## ushA (UDP-sugar hydrolase), Salmonella enterica [FQ312003.1_prot_CBW16587.1_487]

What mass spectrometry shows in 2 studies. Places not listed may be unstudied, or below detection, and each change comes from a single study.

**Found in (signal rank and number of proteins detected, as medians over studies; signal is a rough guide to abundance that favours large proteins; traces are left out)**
- cultured cells  #510 of 1600 (2 studies, 210 to 820)

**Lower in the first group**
- 1 mM 3-methylindole vs mock [Salmonella enterica serovar Typhimurium SL1344 cultures grown in LB 0.3 M NaCl for 4 h]: 1.5× (n=4)
- 1 mM 6-methylindole vs mock [Salmonella enterica serovar Typhimurium SL1344 cultures grown in LB 0.3 M NaCl for 4 h]: 1.4× (n=4)
- 1 mM 7-methylindole vs mock [Salmonella enterica serovar Typhimurium SL1344 cultures grown in LB 0.3 M NaCl for 4 h]: 1.4× (n=4)